Title: Danio rerio Disco-interacting protein 2 homolog B-A (dip2ba) [Q6NVJ5]

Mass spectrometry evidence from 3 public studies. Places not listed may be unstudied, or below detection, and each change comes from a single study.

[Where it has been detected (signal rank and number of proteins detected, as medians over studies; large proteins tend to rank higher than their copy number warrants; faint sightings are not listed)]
retina; no. 560 of 1300 (1 study)
atrium; no. 1500 of 5300 (1 study)
ventricle; no. 2400 of 5000 (1 study)
liver; no. 2600 of 5200 (1 study)